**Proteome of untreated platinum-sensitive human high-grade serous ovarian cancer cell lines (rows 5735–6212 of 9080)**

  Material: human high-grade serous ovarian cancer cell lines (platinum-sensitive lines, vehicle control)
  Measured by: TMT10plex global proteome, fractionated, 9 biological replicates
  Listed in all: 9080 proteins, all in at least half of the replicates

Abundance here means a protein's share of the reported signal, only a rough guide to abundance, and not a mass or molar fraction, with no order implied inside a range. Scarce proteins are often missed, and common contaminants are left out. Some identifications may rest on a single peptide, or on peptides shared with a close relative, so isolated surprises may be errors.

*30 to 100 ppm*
symbol	name
ABRACL	Costars family protein ABRACL
ANKRD54	Ankyrin repeat domain-containing protein 54
ARL5B	ADP-ribosylation factor-like protein 5B
C12orf57	Protein C10
CCN2	CCN family member 2
CCNB2	G2/mitotic-specific cyclin-B2
CCND1	G1/S-specific cyclin-D1
CCNL2	Cyclin-L2
CCNY	Cyclin-Y
CDH3	Cadherin-3
CENPU	Centromere protein U
CENPV	Centromere protein V
CHMP4C	Charged multivesicular body protein 4c
CNPY4	Protein canopy homolog 4
DENND4B	DENN domain-containing protein 4B
DGKE	Diacylglycerol kinase epsilon
EIF4EBP1	Eukaryotic translation initiation factor 4E-binding protein 1
EOGT	EGF domain-specific O-linked N-acetylglucosamine transferase
EPC1	Enhancer of polycomb homolog 1
GGT5	Glutathione hydrolase 5 proenzyme
GPRC5C	G-protein coupled receptor family C group 5 member C
HAX1	HCLS1-associated protein X-1
HSD17B7	3-keto-steroid reductase/17-beta-hydroxysteroid dehydrogenase 7
ID1	DNA-binding protein inhibitor ID-1
INO80	Chromatin-remodeling ATPase INO80
KCTD15	BTB/POZ domain-containing protein KCTD15
LARP6	La-related protein 6
LIMK1	LIM domain kinase 1
LRRC20	Leucine-rich repeat-containing protein 20
LZTS1	Leucine zipper putative tumor suppressor 1
MAP2K6	Dual specificity mitogen-activated protein kinase kinase 6
MCM10	Protein MCM10 homolog
MICOS13	MICOS complex subunit MIC13
MOCOS	Molybdenum cofactor sulfurase
MRPL33	Large ribosomal subunit protein bL33m
MSL1	Male-specific lethal 1 homolog
ODF2	Outer dense fiber protein 2
PARVB	Beta-parvin
PICK1	PRKCA-binding protein
PIK3AP1	Phosphoinositide 3-kinase adapter protein 1
POLR2D	DNA-directed RNA polymerase II subunit RPB4
RAB32	Ras-related protein Rab-32
RAD51AP1	RAD51-associated protein 1
RBBP8NL	RBBP8 N-terminal-like protein
RILPL1	RILP-like protein 1
RNF169	E3 ubiquitin-protein ligase RNF169
RPP14	Ribonuclease P protein subunit p14
RPS29	Small ribosomal subunit protein uS14
SLC25A20	Mitochondrial carnitine/acylcarnitine carrier protein
SNX14	Sorting nexin-14
SNX33	Sorting nexin-33
SPINT1	Kunitz-type protease inhibitor 1
STK11IP	Serine/threonine-protein kinase 11-interacting protein
TOP3A	DNA topoisomerase 3-alpha
TPRG1L	Tumor protein p63-regulated gene 1-like protein
TRADD	Tumor necrosis factor receptor type 1-associated DEATH domain protein
TRIM11	E3 ubiquitin-protein ligase TRIM11
TSC22D4	TSC22 domain family protein 4
UXT	Protein UXT
VARS2	Valine--tRNA ligase, mitochondrial
YIF1B	Protein YIF1B
YIPF5	Protein YIPF5
ZFYVE19	Abscission/NoCut checkpoint regulator
ZMYM1	Zinc finger MYM-type protein 1
ZNF131	Zinc finger protein 131
ZNF330	Zinc finger protein 330
ZNF608	Zinc finger protein 608

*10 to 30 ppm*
symbol	description
ABCB8	Mitochondrial potassium channel ATP-binding subunit
ABHD5	1-acylglycerol-3-phosphate O-acyltransferase ABHD5
ABL1	Tyrosine-protein kinase ABL1
ACAD11	Acyl-CoA dehydrogenase family member 11
ACBD7	Acyl-CoA-binding domain-containing protein 7
ACYP2	Acylphosphatase-2
AIFM2	Ferroptosis suppressor protein 1
AJUBA	LIM domain-containing protein ajuba
ALAD	Delta-aminolevulinic acid dehydratase
ALKBH3	Alpha-ketoglutarate-dependent dioxygenase alkB homolog 3
ALKBH8	tRNA (carboxymethyluridine(34)-5-O)-methyltransferase ALKBH8
AMBRA1	Activating molecule in BECN1-regulated autophagy protein 1
ANKRD26	Ankyrin repeat domain-containing protein 26
ANXA9	Annexin A9
AP3M2	AP-3 complex subunit mu-2
AP5B1	AP-5 complex subunit beta-1
APOL2	Apolipoprotein L2
ARB2A	Cotranscriptional regulator ARB2A
ARL8A	ADP-ribosylation factor-like protein 8A
ARMCX1	Armadillo repeat-containing X-linked protein 1
ARRDC1	Arrestin domain-containing protein 1
ARVCF	Splicing regulator ARVCF
ASDURF	ASNSD1 upstream open reading frame protein
ASNSD1	Asparagine synthetase domain-containing protein 1
ATN1	Atrophin-1
ATP5F1D	ATP synthase F(1) complex subunit delta, mitochondrial
AUH	Methylglutaconyl-CoA hydratase, mitochondrial
B3GALT6	Beta-1,3-galactosyltransferase 6
B3GAT3	Galactosylgalactosylxylosylprotein 3-beta-glucuronosyltransferase 3
BAG1	BAG family molecular chaperone regulator 1
BCKDK	Branched-chain alpha-ketoacid dehydrogenase kinase
BCL2L1	Bcl-2-like protein 1
BDH2	Dehydrogenase/reductase SDR family member 6
BGN	Biglycan
BICRA	BRD4-interacting chromatin-remodeling complex-associated protein
BIN3	Bridging integrator 3
BIRC5	Baculoviral IAP repeat-containing protein 5
BLOC1S1	Biogenesis of lysosome-related organelles complex 1 subunit 1
BRF1	Transcription factor IIIB 90 kDa subunit
BRSK2	Serine/threonine-protein kinase BRSK2
BTBD2	BTB/POZ domain-containing protein 2
BTRC	F-box/WD repeat-containing protein 1A
C1orf122	Uncharacterized protein C1orf122
C1orf198	Uncharacterized protein C1orf198
C1orf52	UPF0690 protein C1orf52
C2orf76	UPF0538 protein C2orf76
C6orf47	Uncharacterized protein C6orf47
CA13	Carbonic anhydrase 13
CAPN15	Calpain-15
CAPS	Calcyphosin
CARNMT1	Carnosine N-methyltransferase
CASP8AP2	CASP8-associated protein 2
CCP110	Centriolar coiled-coil protein of 110 kDa
CCPG1	Cell cycle progression protein 1
CDC26	Anaphase-promoting complex subunit CDC26
CELSR2	Cadherin EGF LAG seven-pass G-type receptor 2
CENPL	Centromere protein L
CENPN	Centromere protein N
CEP85	Centrosomal protein of 85 kDa
CERS6	Ceramide synthase 6
CHCHD2	Coiled-coil-helix-coiled-coil-helix domain-containing protein 2
CHSY1	Chondroitin sulfate synthase 1
CHTOP	Chromatin target of PRMT1 protein
CIAO2B	Cytosolic iron-sulfur assembly component 2B
CIB1	Calcium and integrin-binding protein 1
CINP	Cyclin-dependent kinase 2-interacting protein
CIR1	Corepressor interacting with RBPJ 1
CKMT2	Creatine kinase S-type, mitochondrial
CKS1B	Cyclin-dependent kinases regulatory subunit 1
CLCN7	H(+)/Cl(-) exchange transporter 7
CLK3	Dual specificity protein kinase CLK3
CMC2	COX assembly mitochondrial protein 2 homolog
CNST	Consortin
CNTLN	Centlein
COA4	Cytochrome c oxidase assembly factor 4 homolog, mitochondrial
COMMD6	COMM domain-containing protein 6
COMTD1	Catechol O-methyltransferase domain-containing protein 1
COQ3	Ubiquinone biosynthesis O-methyltransferase, mitochondrial
COX17	Cytochrome c oxidase copper chaperone
CPS1	Carbamoyl-phosphate synthase [ammonia], mitochondrial
CREB5	Cyclic AMP-responsive element-binding protein 5
CRELD2	Protein disulfide isomerase CRELD2
CRYBG1	Beta/gamma crystallin domain-containing protein 1
CTBS	Di-N-acetylchitobiase
CUL9	Cullin-9
CYP2S1	Cytochrome P450 2S1
CYP2U1	Cytochrome P450 2U1
DAB2	Disabled homolog 2
DAGLB	Diacylglycerol lipase-beta
DAPK1	Death-associated protein kinase 1
DAPK2	Death-associated protein kinase 2
DCAF11	DDB1- and CUL4-associated factor 11
DCAF15	DDB1- and CUL4-associated factor 15
DCP2	m7GpppN-mRNA hydrolase
DDX4	Probable ATP-dependent RNA helicase DDX4
DECR2	Peroxisomal 2,4-dienoyl-CoA reductase [(3E)-enoyl-CoA-producing]
DENND2A	DENN domain-containing protein 2A
DENND2B	DENN domain-containing protein 2B
DEPDC1B	DEP domain-containing protein 1B
DERL2	Derlin-2
DES	Desmin
DGKZ	Diacylglycerol kinase zeta
DGUOK	Deoxyguanosine kinase, mitochondrial
DHX40	Probable ATP-dependent RNA helicase DHX40
DMAC2L	ATP synthase subunit s, mitochondrial
DNASE2	Deoxyribonuclease-2-alpha
DONSON	Protein downstream neighbor of Son
DOP1A	Protein DOP1A
DSTYK	Dual serine/threonine and tyrosine protein kinase
DTNB	Dystrobrevin beta
DTNBP1	Dysbindin
EAF1	ELL-associated factor 1
EIF4EBP2	Eukaryotic translation initiation factor 4E-binding protein 2
ELF1	ETS-related transcription factor Elf-1
ELF3	ETS-related transcription factor Elf-3
ELP4	Elongator complex protein 4
ELP6	Elongator complex protein 6
ENDOG	Endonuclease G, mitochondrial
ENPP4	Bis(5'-adenosyl)-triphosphatase ENPP4
ENTPD6	Ectonucleoside triphosphate diphosphohydrolase 6
EPHA1	Ephrin type-A receptor 1
EXO1	Exonuclease 1
EXTL3	Exostosin-like 3
FAM133B	Protein FAM133B
FANCA	Fanconi anemia group A protein
FBXL3	F-box/LRR-repeat protein 3
FBXO28	F-box only protein 28
FBXO4	F-box only protein 4
FBXW11	F-box/WD repeat-containing protein 11
FCHSD2	F-BAR and double SH3 domains protein 2
FER	Tyrosine-protein kinase Fer
FHOD3	FH1/FH2 domain-containing protein 3
FIRRM	FIGNL1-interacting regulator of recombination and mitosis
FKBP14	Peptidyl-prolyl cis-trans isomerase FKBP14
FNTB	Protein farnesyltransferase subunit beta
FRMD8	FERM domain-containing protein 8
FUNDC2	FUN14 domain-containing protein 2
GALNT6	Polypeptide N-acetylgalactosaminyltransferase 6
GEMIN2	Gem-associated protein 2
GIGYF1	GRB10-interacting GYF protein 1
GLB1L2	Beta-galactosidase-1-like protein 2
GLCE	D-glucuronyl C5-epimerase
GMEB1	Glucocorticoid modulatory element-binding protein 1
GPAT3	Glycerol-3-phosphate acyltransferase 3
GPR107	Protein GPR107
GPSM2	G-protein-signaling modulator 2
GRAMD2B	GRAM domain-containing protein 2B
GRB10	Growth factor receptor-bound protein 10
GRPEL2	GrpE protein homolog 2, mitochondrial
GSTT2	Glutathione S-transferase theta-2
GTF3C6	General transcription factor 3C polypeptide 6
H1-0	Histone H1.0
HEG1	Protein HEG homolog 1
HIKESHI	Protein Hikeshi
HLA-B	HLA class I histocompatibility antigen, B alpha chain
IFIT2	Interferon-induced protein with tetratricopeptide repeats 2
IFNGR1	Interferon gamma receptor 1
IGFBP7	Insulin-like growth factor-binding protein 7
ING4	Inhibitor of growth protein 4
INPP1	Inositol polyphosphate 1-phosphatase
IQSEC2	IQ motif and SEC7 domain-containing protein 2
ITFG1	T-cell immunomodulatory protein
ITPRIP	Inositol 1,4,5-trisphosphate receptor-interacting protein
JADE2	E3 ubiquitin-protein ligase Jade-2
JMJD4	2-oxoglutarate and iron-dependent oxygenase JMJD4
JUN	Transcription factor Jun
KANK4	KN motif and ankyrin repeat domain-containing protein 4
KANSL1	KAT8 regulatory NSL complex subunit 1
KAT14	Cysteine-rich protein 2-binding protein
KAT6A	Histone acetyltransferase KAT6A
KATNAL1	Katanin p60 ATPase-containing subunit A-like 1
KCMF1	E3 ubiquitin-protein ligase KCMF1
KCTD5	BTB/POZ domain-containing protein KCTD5
KDELR1	ER lumen protein-retaining receptor 1
KDM5D	Lysine-specific demethylase 5D
KIF7	Kinesin-like protein KIF7
KLHL14	Kelch-like protein 14
LARP1B	La-related protein 1B
LETMD1	LETM1 domain-containing protein 1
LIN28A	Protein lin-28 homolog A
LIN7A	Protein lin-7 homolog A
LRP8	Low-density lipoprotein receptor-related protein 8
LRRC8C	Volume-regulated anion channel subunit LRRC8C
LTO1	Protein LTO1 homolog
LYRM7	Complex III assembly factor LYRM7
MACIR	Macrophage immunometabolism regulator
MAGI1	Membrane-associated guanylate kinase, WW and PDZ domain-containing protein 1
MAOA	Amine oxidase [flavin-containing] A
MAP3K2	Mitogen-activated protein kinase kinase kinase 2
MAP9	Microtubule-associated protein 9
MAPK13	Mitogen-activated protein kinase 13
MARCHF6	E3 ubiquitin-protein ligase MARCHF6
MARF1	Meiosis regulator and mRNA stability factor 1
MCEE	Methylmalonyl-CoA epimerase, mitochondrial
MECOM	Histone-lysine N-methyltransferase MECOM
MED11	Mediator of RNA polymerase II transcription subunit 11
MGAT4B	Alpha-1,3-mannosyl-glycoprotein 4-beta-N-acetylglucosaminyltransferase B
MICAL1	[F-actin]-monooxygenase MICAL1
MIEF1	Mitochondrial dynamics protein MIEF1
MIGA1	Mitoguardin 1
MIS18BP1	Mis18-binding protein 1
MLYCD	Malonyl-CoA decarboxylase, mitochondrial
MMAA	Methylmalonic aciduria type A protein, mitochondrial
MMACHC	Cyanocobalamin reductase / alkylcobalamin dealkylase
MMADHC	Cobalamin trafficking protein CblD
MON1B	Vacuolar fusion protein MON1 homolog B
MRPL18	Large ribosomal subunit protein uL18m
MRPS18C	Small ribosomal subunit protein bS18m
MRPS33	Small ribosomal subunit protein mS33
MSL2	E3 ubiquitin-protein ligase MSL2
MT-ATP6	ATP synthase F(0) complex subunit a
MT-CO1	Cytochrome c oxidase subunit 1
MTERF4	Transcription termination factor 4, mitochondrial
MTFR1	Mitochondrial fission regulator 1
MYORG	Myogenesis-regulating glycosidase
NANP	N-acylneuraminate-9-phosphatase
NCKIPSD	NCK-interacting protein with SH3 domain
NDUFAF3	NADH dehydrogenase [ubiquinone] 1 alpha subcomplex assembly factor 3
NEURL4	Neuralized-like protein 4
NFAT5	Nuclear factor of activated T-cells 5
NFIB	Nuclear factor 1 B-type
NFKBIB	NF-kappa-B inhibitor beta
NFKBIE	NF-kappa-B inhibitor epsilon
NLRX1	NLR family member X1
NOL12	Nucleolar protein 12
NOL4L	Nucleolar protein 4-like
NOP10	H/ACA ribonucleoprotein complex subunit 3
NPM3	Nucleoplasmin-3
NQO2	Ribosyldihydronicotinamide dehydrogenase [quinone]
NR2F6	Nuclear receptor subfamily 2 group F member 6
NRBF2	Nuclear receptor-binding factor 2
NRF1	Nuclear respiratory factor 1
NSMCE4A	Non-structural maintenance of chromosomes element 4 homolog A
NUDT11	Diphosphoinositol polyphosphate phosphohydrolase 3-beta
NUDT16L1	Tudor-interacting repair regulator protein
OASL	2'-5'-oligoadenylate synthase-like protein
OMA1	Metalloendopeptidase OMA1, mitochondrial
OR8I2	Olfactory receptor 8I2
OSBP2	Oxysterol-binding protein 2
OSTC	Oligosaccharyltransferase complex subunit OSTC
PARL	Presenilin-associated rhomboid-like protein, mitochondrial
PBX3	Pre-B-cell leukemia transcription factor 3
PCBD1	Pterin-4-alpha-carbinolamine dehydratase
PCBP4	Poly(rC)-binding protein 4
PDCL	Phosducin-like protein
PDRG1	p53 and DNA damage-regulated protein 1
PECR	Peroxisomal trans-2-enoyl-CoA reductase
PEF1	Peflin
PEX6	Peroxisomal ATPase PEX6
PGGT1B	Geranylgeranyl transferase type-1 subunit beta
PHF10	PHD finger protein 10
PHF21A	PHD finger protein 21A
PHF23	PHD finger protein 23
PHLDA2	Pleckstrin homology-like domain family A member 2
PHLPP1	PH domain leucine-rich repeat-containing protein phosphatase 1
PKP4	Plakophilin-4
PLCD3	1-phosphatidylinositol 4,5-bisphosphate phosphodiesterase delta-3
POLE4	DNA polymerase epsilon subunit 4
POLG2	DNA polymerase subunit gamma-2
POLR3H	DNA-directed RNA polymerase III subunit RPC8
POMGNT2	Protein O-linked-mannose beta-1,4-N-acetylglucosaminyltransferase 2
PPIP5K1	Inositol hexakisphosphate and diphosphoinositol-pentakisphosphate kinase 1
PPT2	Lysosomal thioesterase PPT2
PRDM10	PR domain zinc finger protein 10
PRKAR2B	cAMP-dependent protein kinase type II-beta regulatory subunit
PRKCZ	Protein kinase C zeta type
PRKD1	Serine/threonine-protein kinase D1
PRMT7	Protein arginine N-methyltransferase 7
PSD3	PH and SEC7 domain-containing protein 3
PSMG4	Proteasome assembly chaperone 4
PTPMT1	Phosphatidylglycerophosphatase and protein-tyrosine phosphatase 1
PYGO2	Pygopus homolog 2
QPCTL	Glutaminyl-peptide cyclotransferase-like protein
RAB24	Ras-related protein Rab-24
RAB25	Ras-related protein Rab-25
RAB29	Ras-related protein Rab-7L1
RAB33B	Ras-related protein Rab-33B
RAB39A	Ras-related protein Rab-39A
RAB3IL1	Guanine nucleotide exchange factor for Rab-3A
RAB3IP	Rab-3A-interacting protein
RAP1GAP2	Rap1 GTPase-activating protein 2
RAPGEF2	Rap guanine nucleotide exchange factor 2
RBBP8	DNA endonuclease RBBP8
RBM23	Probable RNA-binding protein 23
RBMS1	RNA-binding motif, single-stranded-interacting protein 1
REEP4	Receptor expression-enhancing protein 4
REPIN1	DNA-binding protein REPIN1
RETREG3	Reticulophagy regulator 3
RFXANK	DNA-binding protein RFXANK
RHOF	Rho-related GTP-binding protein RhoF
RING1	E3 ubiquitin-protein ligase RING1
RNASEH2C	Ribonuclease H2 subunit C
RNF126	E3 ubiquitin-protein ligase RNF126
RNF13	E3 ubiquitin-protein ligase RNF13
RNF220	E3 ubiquitin-protein ligase RNF220
RPP25L	Ribonuclease P protein subunit p25-like protein
RPS19BP1	Active regulator of SIRT1
RTL8A	Retrotransposon Gag-like protein 8A
S100A2	Protein S100-A2
S100A4	Protein S100-A4
SAP30L	Histone deacetylase complex subunit SAP30L
SCRN2	Secernin-2
SEC61B	Protein transport protein Sec61 subunit beta
SEMA7A	Semaphorin-7A
SERPINE1	Plasminogen activator inhibitor 1
SETD1B	Histone-lysine N-methyltransferase SETD1B
SGF29	SAGA-associated factor 29
SH2B1	SH2B adapter protein 1
SHANK2	SH3 and multiple ankyrin repeat domains protein 2
SHROOM4	Protein Shroom4
SIRT6	NAD-dependent protein deacylase sirtuin-6
SLC30A6	Zinc transporter 6
SLC31A1	High affinity copper uptake protein 1
SLC35E1	Solute carrier family 35 member E1
SLC39A10	Zinc transporter ZIP10
SLC39A6	Zinc transporter ZIP6
SLC7A6	Y+L amino acid transporter 2
SLC9A6	Sodium/hydrogen exchanger 6
SMAP1	Stromal membrane-associated protein 1
SMAP2	Stromal membrane-associated protein 2
SMCR8	Guanine nucleotide exchange protein SMCR8
SMPDL3B	Acid sphingomyelinase-like phosphodiesterase 3b
SNRPC	U1 small nuclear ribonucleoprotein C
SNX11	Sorting nexin-11
SNX13	Sorting nexin-13
SNX24	Sorting nexin-24
SNX30	Sorting nexin-30
SPC25	Kinetochore protein Spc25
STAMBPL1	AMSH-like protease
STARD10	START domain-containing protein 10
STOM	Stomatin
STON1	Stonin-1
STON2	Stonin-2
STX1A	Syntaxin-1A
SUGCT	Succinyl-CoA:glutarate CoA-transferase
SUOX	Sulfite oxidase, mitochondrial
SURF2	Surfeit locus protein 2
SYF2	Pre-mRNA-splicing factor SYF2
SYN1	Synapsin-1
SYNGR2	Synaptogyrin-2
SYT7	Synaptotagmin-7
SYTL4	Synaptotagmin-like protein 4
TAF3	Transcription initiation factor TFIID subunit 3
TAPBP	Tapasin
TARBP2	RISC-loading complex subunit TARBP2
TBC1D24	TBC1 domain family member 24
TBC1D25	TBC1 domain family member 25
TBC1D8B	TBC1 domain family member 8B
TCEAL1	Transcription elongation factor A protein-like 1
TCIRG1	V-type proton ATPase 116 kDa subunit a 3
TEAD1	Transcriptional enhancer factor TEF-1
TEAD2	Transcriptional enhancer factor TEF-4
TEAD3	Transcriptional enhancer factor TEF-5
TEFM	Transcription elongation factor, mitochondrial
TFPI2	Tissue factor pathway inhibitor 2
TGFB1I1	Transforming growth factor beta-1-induced transcript 1 protein
TGFBR2	TGF-beta receptor type-2
TIMM21	Mitochondrial import inner membrane translocase subunit Tim21
TIMP2	Metalloproteinase inhibitor 2
TM9SF1	E9PSI1_HUMAN Transmembrane 9 superfamily member 1
TMA7	Translation machinery-associated protein 7
TMEM14C	Transmembrane protein 14C
TMEM161B	Transmembrane protein 161B
TMEM245	Transmembrane protein 245
TMEM260	Protein O-mannosyl-transferase TMEM260
TMT1B	Thiol S-methyltransferase TMT1B
TMX4	Thioredoxin-related transmembrane protein 4
TNFRSF10B	Tumor necrosis factor receptor superfamily member 10B
TOR4A	Torsin-4A
TRAF7	E3 ubiquitin-protein ligase TRAF7
TRAPPC14	Trafficking protein particle complex subunit 14
TRIM23	E3 ubiquitin-protein ligase TRIM23
TRIM4	E3 ubiquitin-protein ligase TRIM4
TRMT61B	tRNA (adenine(58)-N(1))-methyltransferase, mitochondrial
TRNAU1AP	tRNA selenocysteine 1-associated protein 1
TRPM7	Transient receptor potential cation channel subfamily M member 7
TSPAN9	Tetraspanin-9
TST	Thiosulfate sulfurtransferase
TSTD1	Thiosulfate:glutathione sulfurtransferase
TTC7A	Tetratricopeptide repeat protein 7A
TTN	Titin
TUBG1	Tubulin gamma-1 chain
TUBGCP6	Gamma-tubulin complex component 6
TXNDC15	Thioredoxin domain-containing protein 15
UBE2D2	Ubiquitin-conjugating enzyme E2 D2
UBE2R2	Ubiquitin-conjugating enzyme E2 R2
UBE3B	Ubiquitin-protein ligase E3B
UBTD2	Ubiquitin domain-containing protein 2
UCK1	Uridine-cytidine kinase 1
ULK3	Serine/threonine-protein kinase ULK3
UNC119	Protein unc-119 homolog A
UNC93B1	Protein unc-93 homolog B1
UQCC6	Ubiquinol-cytochrome c reductase complex assembly factor 6
USP54	Ubiquitin carboxyl-terminal hydrolase 54
USP6NL	USP6 N-terminal-like protein
VMA12	Vacuolar ATPase assembly protein VMA12
VPS26C	Vacuolar protein sorting-associated protein 26C
VPS72	Vacuolar protein sorting-associated protein 72 homolog
VWA5A	von Willebrand factor A domain-containing protein 5A
WDR35	WD repeat-containing protein 35
WDR59	GATOR2 complex protein WDR59
XDH	Xanthine dehydrogenase/oxidase
ZBTB1	Zinc finger and BTB domain-containing protein 1
ZBTB33	Transcriptional regulator Kaiso
ZCCHC9	Zinc finger CCHC domain-containing protein 9
ZMYND11	Zinc finger MYND domain-containing protein 11
ZNF503	Zinc finger protein 503
ZNF507	Zinc finger protein 507
ZNF574	Zinc finger protein 574
ZNF593	Zinc finger protein 593
ZNF787	Zinc finger protein 787